TY2B-C Transposon Ty2-C Gag-Pol polyprotein, Saccharomyces cerevisiae

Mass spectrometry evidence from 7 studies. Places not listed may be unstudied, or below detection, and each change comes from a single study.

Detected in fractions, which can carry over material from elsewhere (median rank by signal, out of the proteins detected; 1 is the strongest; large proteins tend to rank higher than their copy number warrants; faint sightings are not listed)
  cultured cells, chromatin — no. 61 of 4600 (1 study)
  cultured cells, 24,000 g pellet — no. 170 of 3400 (1 study)
  cultured cells, 12,000 g pellet — no. 200 of 3600 (1 study)
  cultured cells, 78,000 g pellet — no. 270 of 2800 (1 study)
  cultured cells, 1,000 g pellet — no. 440 of 3900 (1 study)
  cultured cells, 6,000 g pellet — no. 450 of 4000 (1 study)
  cultured cells, 3,000 g pellet — no. 510 of 3900 (1 study)
  cultured cells, insoluble fraction — no. 660 of 2800 (1 study)

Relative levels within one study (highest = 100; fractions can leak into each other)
  fractions of cultured cells: 24,000 g pellet 100, 12,000 g pellet 78, 1,000 g pellet 47, 78,000 g pellet 42, down to cytosol 3

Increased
  tunicamycin (4 h) vs untreated, in wild-type Saccharomyces cerevisiae cells grown in SCD medium: 1.5× (n=4)
  tunicamycin (2 h) vs untreated, in wild-type Saccharomyces cerevisiae cells grown in SCD medium: 2× (n=4)
  rpn4 deletion vs wild type, both untreated, in wild-type Saccharomyces cerevisiae cells grown in SCD medium: 1.9× (n=4)
  two-compartment scale-down system with glucose gradients vs single well-mixed chemostat, in glucose-limited chemostat cultures of Saccharomyces cerevisiae CEN.PK113-7D: 3.1× (n=18)
  37 °C for 60 min vs 25 °C, wild type, in Saccharomyces cerevisiae cells: 2.3× (n=3)
  37 °C for 60 min vs 25 °C, Hsf1-depleted Msn2/4-deleted cells, in Saccharomyces cerevisiae cells: 5× (n=3)
  Hsf1 depletion with Msn2/Msn4 deletion vs wild type, at 37 °C for 60 min, in Saccharomyces cerevisiae cells: 4.6× (n=3)
  Hsf1 depletion with Msn2/Msn4 deletion vs control strain, at 37 °C for 30 min, in Saccharomyces cerevisiae anchor-away strain cells: 3.1× (n=3)
  8 mM DTT (2 h) vs untreated, in whole-cell homogenate of Saccharomyces cerevisiae (strain SSY122) cells grown in SCD medium: 1.7× (n=3)
  2 ug/ml tunicamycin (3 h) vs untreated, in whole-cell homogenate of Saccharomyces cerevisiae (strain SSY122) cells grown in SCD medium: 1.6× (n=3)

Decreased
  ups1Δ vs wild type, in Saccharomyces cerevisiae cells grown in synthetic complete glucose medium: 2.4× (n=4)

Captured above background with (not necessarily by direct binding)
  GFP-Atg11 pull-down vs GFP alone, in anti-GFP pull-downs from phosphate-starved Saccharomyces cerevisiae cells: 92× (n=4)